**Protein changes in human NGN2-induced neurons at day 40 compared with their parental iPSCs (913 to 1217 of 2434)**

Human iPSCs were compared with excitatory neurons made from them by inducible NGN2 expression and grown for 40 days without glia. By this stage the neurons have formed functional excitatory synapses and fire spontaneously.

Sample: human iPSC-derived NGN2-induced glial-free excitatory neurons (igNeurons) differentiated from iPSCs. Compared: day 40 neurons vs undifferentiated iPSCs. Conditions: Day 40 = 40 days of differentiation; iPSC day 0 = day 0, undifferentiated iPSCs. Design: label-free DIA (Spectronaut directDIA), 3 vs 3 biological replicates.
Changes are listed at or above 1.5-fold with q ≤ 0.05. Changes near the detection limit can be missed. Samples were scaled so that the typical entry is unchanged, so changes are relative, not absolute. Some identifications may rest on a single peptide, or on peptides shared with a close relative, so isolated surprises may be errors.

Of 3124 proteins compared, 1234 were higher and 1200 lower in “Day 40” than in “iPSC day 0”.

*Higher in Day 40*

| symbol | protein | fold change | same direction in |
| --- | --- | --- | --- |
| SCARB2 | Lysosome membrane protein 2 | 7.2× | 3/3 |
| VDAC3 | Non-selective voltage-gated ion channel VDAC3 | 7.2× | 3/3 |
| BSCL2 | Seipin | 7.2× | 3/3 |
| SYT11 | Synaptotagmin-11 | 7.2× | 3/3 |
| GSTM2 | Glutathione S-transferase Mu 2 | 7.1× | 3/3 |
| TRIM36 | E3 ubiquitin-protein ligase TRIM36 | 7.1× | 3/3 |
| PYGB | Glycogen phosphorylase, brain form | 7× | 3/3 |
| PITPNC1 | Cytoplasmic phosphatidylinositol transfer protein 1 | 7× | 3/3 |
| TTYH3 | Protein tweety homolog 3 | 7× | 3/3 |
| TUBA1C | Tubulin alpha-1C chain | 7× | 3/3 |
| HSDL1 | Inactive hydroxysteroid dehydrogenase-like protein 1 | 7× | 3/3 |
| MPP2 | MAGUK p55 subfamily member 2 | 7× | 3/3 |
| ACAT1 | Acetyl-CoA acetyltransferase, mitochondrial | 6.9× | 3/3 |
| NEUROG2 | Neurogenin-2 | 6.9× | 3/3 |
| ACO2 | Aconitate hydratase, mitochondrial | 6.9× | 3/3 |
| SALL2 | Sal-like protein 2 | 6.9× | 3/3 |
| SLC25A22 | Mitochondrial glutamate carrier 1 | 6.9× | 3/3 |
| SUCLA2 | Succinate--CoA ligase [ADP-forming] subunit beta, mitochondrial | 6.8× | 3/3 |
| DNAJC11 | DnaJ homolog subfamily C member 11 | 6.8× | 3/3 |
| AGL | Glycogen debranching enzyme | 6.8× | 3/3 |
| CDK5 | Cyclin-dependent kinase 5 | 6.8× | 3/3 |
| RAB3B | Ras-related protein Rab-3B | 6.7× | 3/3 |
| CD81 | CD81 antigen | 6.7× | 3/3 |
| PFN2 | Profilin-2 | 6.7× | 3/3 |
| PAFAH1B1 | Platelet-activating factor acetylhydrolase IB subunit beta | 6.7× | 3/3 |
| SMG1 | Serine/threonine-protein kinase SMG1 | 6.6× | 3/3 |
| DNM1 | Dynamin-1 | 6.6× | 3/3 |
| APC | Adenomatous polyposis coli protein | 6.6× | 3/3 |
| GLIPR2 | Golgi-associated plant pathogenesis-related protein 1 | 6.6× | 3/3 |
| KIF21B | Kinesin-like protein KIF21B | 6.6× | 3/3 |
| PACS2 | Phosphofurin acidic cluster sorting protein 2 | 6.6× | 3/3 |
| NEDD4L | E3 ubiquitin-protein ligase NEDD4-like | 6.6× | 3/3 |
| ARHGAP17 | Rho GTPase-activating protein 17 | 6.6× | 3/3 |
| AP2A2 | AP-2 complex subunit alpha-2 | 6.5× | 3/3 |
| CCDC88A | Girdin | 6.5× | 3/3 |
| INPP5F | Phosphatidylinositide phosphatase SAC2 | 6.5× | 3/3 |
| TAGLN2 | Transgelin-2 | 6.5× | 3/3 |
| EML1 | Echinoderm microtubule-associated protein-like 1 | 6.4× | 3/3 |
| CORO1C | Coronin-1C | 6.4× | 3/3 |
| SRGAP2 | SLIT-ROBO Rho GTPase-activating protein 2 | 6.4× | 3/3 |
| RAB4A | Ras-related protein Rab-4A | 6.4× | 3/3 |
| DCC | Netrin receptor DCC | 6.3× | 3/3 |
| PODXL2 | Podocalyxin-like protein 2 | 6.3× | 3/3 |
| LRRC57 | Leucine-rich repeat-containing protein 57 | 6.3× | 3/3 |
| DPYSL3 | Dihydropyrimidinase-related protein 3 | 6.3× | 3/3 |
| GABARAPL2 | Gamma-aminobutyric acid receptor-associated protein-like 2 | 6.2× | 3/3 |
| KLC1 | Kinesin light chain 1 | 6.2× | 3/3 |
| TOLLIP | Toll-interacting protein | 6.1× | 3/3 |
| PRKCD | Protein kinase C delta type | 6.1× | 3/3 |
| ARL8A | ADP-ribosylation factor-like protein 8A | 6.1× | 3/3 |
| ABHD16A | Phosphatidylserine lipase ABHD16A | 6.1× | 3/3 |
| TUBA4A | Tubulin alpha-4A chain | 6.1× | 3/3 |
| KRAS | GTPase KRas | 6.1× | 3/3 |
| SEZ6L2 | Seizure 6-like protein 2 | 6.1× | 3/3 |
| NUDT2 | Bis(5'-nucleosyl)-tetraphosphatase [asymmetrical] | 6.1× | 3/3 |
| KIAA0513 | Uncharacterized protein KIAA0513 | 6.1× | 3/3 |
| NAPG | Gamma-soluble NSF attachment protein | 6.1× | 3/3 |
| ACVR1B | Activin receptor type-1B | 6.1× | 3/3 |
| ATP6V1B1 | V-type proton ATPase subunit B, kidney isoform | 6.1× | 3/3 |
| FECH | Ferrochelatase, mitochondrial | 6× | 3/3 |
| FARP1 | FERM, ARHGEF and pleckstrin domain-containing protein 1 | 6× | 3/3 |
| AGAP3 | Arf-GAP with GTPase, ANK repeat and PH domain-containing protein 3 | 6× | 3/3 |
| PALM2AKAP2 | PALM2-AKAP2 fusion protein | 6× | 3/3 |
| RAB2A | Ras-related protein Rab-2A | 5.9× | 3/3 |
| CEP170 | Centrosomal protein of 170 kDa | 5.9× | 3/3 |
| NADK2 | NAD kinase 2, mitochondrial | 5.9× | 3/3 |
| YWHAG | 14-3-3 protein gamma | 5.9× | 3/3 |
| KIDINS220 | Kinase D-interacting substrate of 220 kDa | 5.9× | 3/3 |
| FMNL2 | Formin-like protein 2 | 5.8× | 3/3 |
| MLYCD | Malonyl-CoA decarboxylase, mitochondrial | 5.8× | 3/3 |
| OPA1 | Dynamin-like GTPase OPA1, mitochondrial | 5.8× | 3/3 |
| SRRT | Serrate RNA effector molecule homolog | 5.8× | 3/3 |
| SCCPDH | Saccharopine dehydrogenase-like oxidoreductase | 5.8× | 3/3 |
| SH3GLB2 | Endophilin-B2 | 5.8× | 3/3 |
| IQSEC1 | IQ motif and SEC7 domain-containing protein 1 | 5.7× | 3/3 |
| CS | Citrate synthase, mitochondrial | 5.7× | 3/3 |
| TLN2 | Talin-2 | 5.7× | 3/3 |
| GSK3B | Glycogen synthase kinase-3 beta | 5.7× | 3/3 |
| LSAMP | Limbic system-associated membrane protein | 5.7× | 3/3 |
| MGST3 | Glutathione S-transferase 3, mitochondrial | 5.7× | 3/3 |
| AASDHPPT | L-aminoadipate-semialdehyde dehydrogenase-phosphopantetheinyl transferase | 5.6× | 3/3 |
| DDAH2 | Putative hydrolase DDAH2 | 5.6× | 3/3 |
| AMPH | Amphiphysin | 5.6× | 3/3 |
| ATAD1 | Outer mitochondrial transmembrane helix translocase | 5.6× | 3/3 |
| ARL6IP5 | PRA1 family protein 3 | 5.6× | 3/3 |
| CXADR | Coxsackievirus and adenovirus receptor | 5.5× | 3/3 |
| PRKCB | Protein kinase C beta type | 5.5× | 3/3 |
| STXBP2 | Syntaxin-binding protein 2 | 5.5× | 3/3 |
| ACTR1A | Alpha-centractin | 5.5× | 3/3 |
| SUCLG1 | Succinate--CoA ligase [ADP/GDP-forming] subunit alpha, mitochondrial | 5.4× | 3/3 |
| SIRT3 | NAD-dependent protein deacetylase sirtuin-3, mitochondrial | 5.4× | 3/3 |
| PCCA | Propionyl-CoA carboxylase alpha chain, mitochondrial | 5.4× | 3/3 |
| ASMTL | Probable bifunctional dTTP/UTP pyrophosphatase/methyltransferase protein | 5.4× | 3/3 |
| IMPA1 | Inositol monophosphatase 1 | 5.4× | 3/3 |
| PPP1R21 | Protein phosphatase 1 regulatory subunit 21 | 5.3× | 3/3 |
| RAB35 | Ras-related protein Rab-35 | 5.3× | 3/3 |
| PREPL | Prolyl endopeptidase-like | 5.3× | 3/3 |
| ATP6V1C1 | V-type proton ATPase subunit C 1 | 5.3× | 3/3 |
| HEBP2 | Heme-binding protein 2 | 5.3× | 3/3 |
| FSCN1 | Fascin | 5.2× | 3/3 |
| MECR | Enoyl-[acyl-carrier-protein] reductase, mitochondrial | 5.2× | 3/3 |
| DYNLL2 | Dynein light chain 2, cytoplasmic | 5.2× | 3/3 |
| COMMD3 | COMM domain-containing protein 3 | 5.2× | 3/3 |
| RAP2A | Ras-related protein Rap-2a | 5.2× | 3/3 |
| DCXR | L-xylulose reductase | 5.2× | 3/3 |
| SARM1 | NAD(+) hydrolase SARM1 | 5.2× | 3/3 |
| RAB5B | Ras-related protein Rab-5B | 5.2× | 3/3 |
| XPR1 | Solute carrier family 53 member 1 | 5.1× | 3/3 |
| ARFGEF3 | Brefeldin A-inhibited guanine nucleotide-exchange protein 3 | 5.1× | 3/3 |
| NOVA2 | RNA-binding protein Nova-2 | 5.1× | 3/3 |
| RAB1A | Ras-related protein Rab-1A | 5.1× | 3/3 |
| DCTN1 | Dynactin subunit 1 | 5.1× | 3/3 |
| PSAP | Prosaposin | 5.1× | 3/3 |
| NPTN | Neuroplastin | 5× | 3/3 |
| SFXN1 | Sideroflexin-1 | 5× | 3/3 |
| SPTAN1 | Spectrin alpha chain, non-erythrocytic 1 | 5× | 3/3 |
| TMEM30A | Cell cycle control protein 50A | 5× | 3/3 |
| GLRX | Glutaredoxin-1 | 5× | 3/3 |
| ADD1 | Alpha-adducin | 5× | 3/3 |
| RAB10 | Ras-related protein Rab-10 | 4.9× | 3/3 |
| GALNT17 | Polypeptide N-acetylgalactosaminyltransferase 17 | 4.9× | 3/3 |
| VAT1 | Synaptic vesicle membrane protein VAT-1 homolog | 4.9× | 3/3 |
| TPD52 | Tumor protein D52 | 4.9× | 3/3 |
| BTN2A1 | Butyrophilin subfamily 2 member A1 | 4.9× | 3/3 |
| STK39 | STE20/SPS1-related proline-alanine-rich protein kinase | 4.9× | 3/3 |
| AP3B2 | AP-3 complex subunit beta-2 | 4.9× | 3/3 |
| ABCB6 | ATP-binding cassette sub-family B member 6 | 4.9× | 3/3 |
| GBA1 | Lysosomal acid glucosylceramidase | 4.9× | 3/3 |
| TRIO | Triple functional domain protein | 4.9× | 3/3 |
| SPTBN2 | Spectrin beta chain, non-erythrocytic 2 | 4.9× | 3/3 |
| PAFAH1B3 | Platelet-activating factor acetylhydrolase IB subunit alpha1 | 4.9× | 3/3 |
| MT-ND4 | NADH-ubiquinone oxidoreductase chain 4 | 4.9× | 3/3 |
| HERC1 | Probable E3 ubiquitin-protein ligase HERC1 | 4.8× | 3/3 |
| NIPSNAP1 | Protein NipSnap homolog 1 | 4.8× | 3/3 |
| DAB2IP | Disabled homolog 2-interacting protein | 4.8× | 3/3 |
| GUK1 | Guanylate kinase | 4.8× | 3/3 |
| IDH3B | Isocitrate dehydrogenase [NAD] subunit beta, mitochondrial | 4.8× | 3/3 |
| KALRN | Kalirin | 4.8× | 3/3 |
| COTL1 | Coactosin-like protein | 4.8× | 3/3 |
| AGK | Acylglycerol kinase, mitochondrial | 4.7× | 3/3 |
| SLC27A4 | Long-chain fatty acid transport protein 4 | 4.7× | 3/3 |
| SRC | Proto-oncogene tyrosine-protein kinase Src | 4.7× | 3/3 |
| PI4KA | Phosphatidylinositol 4-kinase alpha | 4.7× | 3/3 |
| MEAK7 | MTOR-associated protein MEAK7 | 4.7× | 3/3 |
| VDAC1 | Non-selective voltage-gated ion channel VDAC1 | 4.7× | 3/3 |
| CAMSAP3 | Calmodulin-regulated spectrin-associated protein 3 | 4.7× | 3/3 |
| CAP2 | Adenylyl cyclase-associated protein 2 | 4.7× | 3/3 |
| ALDH2 | Aldehyde dehydrogenase, mitochondrial | 4.7× | 3/3 |
| ARSB | Arylsulfatase B | 4.7× | 3/3 |
| ACOT7 | Cytosolic acyl coenzyme A thioester hydrolase | 4.7× | 3/3 |
| VANGL2 | Vang-like protein 2 | 4.6× | 3/3 |
| LANCL2 | LanC-like protein 2 | 4.6× | 3/3 |
| TIPRL | TIP41-like protein | 4.6× | 3/3 |

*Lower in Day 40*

| gene | protein name | fold change | same direction in |
| --- | --- | --- | --- |
| CSTF1 | Cleavage stimulation factor subunit 1 | 5.2× | 2/2 |
| PDLIM1 | PDZ and LIM domain protein 1 | 5.2× | 3/3 |
| FIP1L1 | Pre-mRNA 3'-end-processing factor FIP1 | 5.2× | 3/3 |
| RPL15 | Large ribosomal subunit protein eL15 | 5.2× | 3/3 |
| UBL5 | Ubiquitin-like protein 5 | 5.2× | 2/2 |
| RBBP7 | Histone-binding protein RBBP7 | 5.2× | 3/3 |
| RACK1 | Small ribosomal subunit protein RACK1 | 5.2× | 3/3 |
| SNRNP200 | U5 small nuclear ribonucleoprotein 200 kDa helicase | 5.2× | 3/3 |
| PELP1 | Proline-, glutamic acid- and leucine-rich protein 1 | 5.2× | 3/3 |
| RPS26 | Small ribosomal subunit protein eS26 | 5.2× | 2/2 |
| GLYR1 | Cytokine-like nuclear factor N-PAC | 5.2× | 2/2 |
| PPP6R3 | Serine/threonine-protein phosphatase 6 regulatory subunit 3 | 5.2× | 3/3 |
| SAP30BP | SAP30-binding protein | 5.2× | 3/3 |
| PDCL3 | Phosducin-like protein 3 | 5.2× | 3/3 |
| PTMA | Prothymosin alpha | 5.2× | 3/3 |
| DHX15 | ATP-dependent RNA helicase DHX15 | 5.2× | 3/3 |
| ILK | Scaffold protein ILK | 5.2× | 3/3 |
| RPL12 | Large ribosomal subunit protein uL11 | 5.2× | 3/3 |
| DDX27 | Probable ATP-dependent RNA helicase DDX27 | 5.2× | 2/2 |
| TARS1 | Threonine--tRNA ligase 1, cytoplasmic | 5.1× | 3/3 |
| RPS14 | Small ribosomal subunit protein uS11 | 5.1× | 3/3 |
| BID | BH3-interacting domain death agonist | 5.1× | 3/3 |
| DCUN1D5 | DCN1-like protein 5 | 5.1× | 2/2 |
| NUP133 | Nuclear pore complex protein Nup133 | 5.1× | 3/3 |
| RPS5 | Small ribosomal subunit protein uS7 | 5.1× | 3/3 |
| RPL9 | Large ribosomal subunit protein uL6 | 5.1× | 3/3 |
| SF3B3 | Splicing factor 3B subunit 3 | 5.1× | 3/3 |
| IMPDH2 | Inosine-5'-monophosphate dehydrogenase 2 | 5× | 3/3 |
| RPS2 | Small ribosomal subunit protein uS5 | 5× | 3/3 |
| HNRNPM | Heterogeneous nuclear ribonucleoprotein M | 5× | 3/3 |
| DCTPP1 | dCTP pyrophosphatase 1 | 5× | 3/3 |
| SMC3 | Structural maintenance of chromosomes protein 3 | 5× | 3/3 |
| PCK2 | Phosphoenolpyruvate carboxykinase [GTP], mitochondrial | 5× | 3/3 |
| XPO5 | Exportin-5 | 5× | 3/3 |
| CDH1 | Cadherin-1 | 5× | 3/3 |
| TJP1 | Tight junction protein 1 | 5× | 2/2 |
| WDR18 | WD repeat-containing protein 18 | 5× | 3/3 |
| RPL3L | Ribosomal protein uL3-like | 5× | 3/3 |
| GPN1 | GPN-loop GTPase 1 | 4.9× | 3/3 |
| LGMN | Legumain | 4.9× | 3/3 |
| SIN3A | Paired amphipathic helix protein Sin3a | 4.9× | 3/3 |
| SNRPA1 | U2 small nuclear ribonucleoprotein A' | 4.9× | 3/3 |
| RPL19 | Large ribosomal subunit protein eL19 | 4.9× | 3/3 |
| EEF1A1P5 | Putative elongation factor 1-alpha-like 3 | 4.9× | 3/3 |
| PRMT1 | Protein arginine N-methyltransferase 1 | 4.9× | 3/3 |
| DIS3 | Exosome complex exonuclease RRP44 | 4.9× | 3/3 |
| FAR1 | Fatty acyl-CoA reductase 1 | 4.8× | 3/3 |
| RPS29 | Small ribosomal subunit protein uS14 | 4.8× | 3/3 |
| RPS9 | Small ribosomal subunit protein uS4 | 4.8× | 3/3 |
| PYCR1 | Pyrroline-5-carboxylate reductase 1, mitochondrial | 4.8× | 3/3 |
| DCPS | m7GpppX diphosphatase | 4.8× | 3/3 |
| MAGED2 | Melanoma-associated antigen D2 | 4.8× | 3/3 |
| NOL9 | Polynucleotide 5'-hydroxyl-kinase NOL9 | 4.8× | 3/3 |
| RPLP1 | Large ribosomal subunit protein P1 | 4.8× | 3/3 |
| SRSF6 | Serine/arginine-rich splicing factor 6 | 4.8× | 3/3 |
| CWC15 | Spliceosome-associated protein CWC15 homolog | 4.7× | 3/3 |
| RBM15 | RNA-binding protein 15 | 4.7× | 3/3 |
| NUP107 | Nuclear pore complex protein Nup107 | 4.7× | 3/3 |
| TOP1 | DNA topoisomerase 1 | 4.7× | 3/3 |
| RPL13 | Large ribosomal subunit protein eL13 | 4.7× | 3/3 |
| NAA50 | N-alpha-acetyltransferase 50 | 4.7× | 3/3 |
| MTA2 | Metastasis-associated protein MTA2 | 4.7× | 3/3 |
| LAP3 | Cytosol aminopeptidase | 4.7× | 3/3 |
| CSE1L | Exportin-2 | 4.7× | 3/3 |
| PMS1 | PMS1 protein homolog 1 | 4.7× | 3/3 |
| U2AF2 | Splicing factor U2AF 65 kDa subunit | 4.7× | 3/3 |
| RPS18 | Small ribosomal subunit protein uS13 | 4.7× | 3/3 |
| CNN3 | Calponin-3 | 4.6× | 3/3 |
| SF3B6 | Splicing factor 3B subunit 6 | 4.6× | 3/3 |
| SNRPD1 | Small nuclear ribonucleoprotein Sm D1 | 4.6× | 3/3 |
| CBX3 | Chromobox protein homolog 3 | 4.6× | 3/3 |
| HNRNPAB | Heterogeneous nuclear ribonucleoprotein A/B | 4.6× | 3/3 |
| LPP | Lipoma-preferred partner | 4.6× | 3/3 |
| TRIM33 | E3 ubiquitin-protein ligase TRIM33 | 4.6× | 3/3 |
| EEF1D | Elongation factor 1-delta | 4.5× | 3/3 |
| HSPB1 | Heat shock protein beta-1 | 4.5× | 3/3 |
| THUMPD1 | THUMP domain-containing protein 1 | 4.5× | 3/3 |
| NUP153 | Nuclear pore complex protein Nup153 | 4.5× | 3/3 |
| RPS25 | Small ribosomal subunit protein eS25 | 4.5× | 3/3 |
| DDX3X | ATP-dependent RNA helicase DDX3X | 4.5× | 3/3 |
| PHF5A | PHD finger-like domain-containing protein 5A | 4.5× | 3/3 |
| GTF3C4 | General transcription factor 3C polypeptide 4 | 4.5× | 2/2 |
| DHX36 | ATP-dependent DNA/RNA helicase DHX36 | 4.5× | 3/3 |
| METTL13 | eEF1A lysine and N-terminal methyltransferase | 4.5× | 3/3 |
| KDM1A | Lysine-specific histone demethylase 1A | 4.5× | 3/3 |
| ABCF2 | ATP-binding cassette sub-family F member 2 | 4.5× | 3/3 |
| PSMG1 | Proteasome assembly chaperone 1 | 4.5× | 2/2 |
| CTBP2 | C-terminal-binding protein 2 | 4.5× | 3/3 |
| RBM39 | RNA-binding protein 39 | 4.5× | 3/3 |
| PFN1 | Profilin-1 | 4.4× | 3/3 |
| RPSA | Small ribosomal subunit protein uS2 | 4.4× | 3/3 |
| GTF2F1 | General transcription factor IIF subunit 1 | 4.4× | 3/3 |
| RPS15 | Small ribosomal subunit protein uS19 | 4.4× | 3/3 |
| IPO8 | Importin-8 | 4.4× | 2/2 |
| NUDT5 | ADP-sugar pyrophosphatase | 4.4× | 3/3 |
| INTS3 | Integrator complex subunit 3 | 4.4× | 2/2 |
| RPS10 | Small ribosomal subunit protein eS10 | 4.4× | 3/3 |
| PPP1R12A | Protein phosphatase 1 regulatory subunit 12A | 4.4× | 3/3 |
| SF3A2 | Splicing factor 3A subunit 2 | 4.3× | 3/3 |
| SART1 | U4/U6.U5 tri-snRNP-associated protein 1 | 4.3× | 3/3 |
| TELO2 | Telomere length regulation protein TEL2 homolog | 4.3× | 3/3 |
| IPO11 | Importin-11 | 4.3× | 3/3 |
| RBM8A | RNA-binding protein 8A | 4.3× | 3/3 |
| GALNT1 | Polypeptide N-acetylgalactosaminyltransferase 1 | 4.3× | 3/3 |
| SNAP23 | Synaptosomal-associated protein 23 | 4.3× | 2/2 |
| SRRM1 | Serine/arginine repetitive matrix protein 1 | 4.3× | 3/3 |
| EIF4A3 | Eukaryotic initiation factor 4A-III | 4.3× | 3/3 |
| NLE1 | Notchless protein homolog 1 | 4.3× | 3/3 |
| RPS3A | Small ribosomal subunit protein eS1 | 4.3× | 3/3 |
| POLR2E | DNA-directed RNA polymerases I, II, and III subunit RPABC1 | 4.3× | 3/3 |
| PCNP | PEST proteolytic signal-containing nuclear protein | 4.3× | 3/3 |
| CCAR2 | Cell cycle and apoptosis regulator protein 2 | 4.2× | 3/3 |
| SUSD2 | Sushi domain-containing protein 2 | 4.2× | 3/3 |
| EIF2A | Eukaryotic translation initiation factor 2A | 4.2× | 3/3 |
| ACTN1 | Alpha-actinin-1 | 4.2× | 3/3 |
| RPL13A | Large ribosomal subunit protein uL13 | 4.2× | 3/3 |
| POLR2B | DNA-directed RNA polymerase II subunit RPB2 | 4.2× | 3/3 |
| RPRD2 | Regulation of nuclear pre-mRNA domain-containing protein 2 | 4.2× | 2/2 |
| ZNF638 | Zinc finger protein 638 | 4.2× | 3/3 |
| SNRPD3 | Small nuclear ribonucleoprotein Sm D3 | 4.2× | 3/3 |
| TRIM71 | E3 ubiquitin-protein ligase TRIM71 | 4.2× | 3/3 |
| SNRNP40 | U5 small nuclear ribonucleoprotein 40 kDa protein | 4.2× | 3/3 |
| KRT18 | Keratin, type I cytoskeletal 18 | 4.2× | 3/3 |
| SNRPD2 | Small nuclear ribonucleoprotein Sm D2 | 4.2× | 3/3 |
| PXDN | Peroxidasin homolog | 4.2× | 3/3 |
| PRPF8 | Pre-mRNA-processing-splicing factor 8 | 4.2× | 3/3 |
| SMU1 | WD40 repeat-containing protein SMU1 | 4.2× | 3/3 |
| RPL7 | Large ribosomal subunit protein uL30 | 4.2× | 3/3 |
| ALDH18A1 | Delta-1-pyrroline-5-carboxylate synthase | 4.1× | 3/3 |
| LRRN1 | Leucine-rich repeat neuronal protein 1 | 4.1× | 3/3 |
| RBM12 | RNA-binding protein 12 | 4.1× | 3/3 |
| SRM | Spermidine synthase | 4.1× | 3/3 |
| HELLS | Lymphoid-specific helicase | 4.1× | 3/3 |
| ZC3H4 | Zinc finger CCCH domain-containing protein 4 | 4.1× | 3/3 |
| EIF2S3 | Eukaryotic translation initiation factor 2 subunit 3 | 4.1× | 3/3 |
| SSRP1 | FACT complex subunit SSRP1 | 4.1× | 3/3 |
| FDFT1 | Squalene synthase | 4.1× | 3/3 |
| PUF60 | Poly(U)-binding-splicing factor PUF60 | 4.1× | 3/3 |
| SF3B5 | Splicing factor 3B subunit 5 | 4.1× | 3/3 |
| SSB | Lupus La protein | 4.1× | 3/3 |
| RPS20 | Small ribosomal subunit protein uS10 | 4.1× | 3/3 |
| SRSF5 | Serine/arginine-rich splicing factor 5 | 4.1× | 3/3 |
| PRPF3 | U4/U6 small nuclear ribonucleoprotein Prp3 | 4.1× | 2/2 |
| RBMX | RNA-binding motif protein, X chromosome | 4.1× | 3/3 |
| DHX29 | ATP-dependent RNA helicase DHX29 | 4.1× | 3/3 |
| MAT2B | Methionine adenosyltransferase 2 subunit beta | 4.1× | 3/3 |
| SAE1 | SUMO-activating enzyme subunit 1 | 4.1× | 3/3 |
| RPS4X | Small ribosomal subunit protein eS4, X isoform | 4.1× | 3/3 |
| ALYREF | THO complex subunit 4 | 4.1× | 3/3 |
| RPL38 | Large ribosomal subunit protein eL38 | 4× | 3/3 |
| RBBP4 | Histone-binding protein RBBP4 | 4× | 3/3 |
| SLC2A1 | Solute carrier family 2, facilitated glucose transporter member 1 | 4× | 3/3 |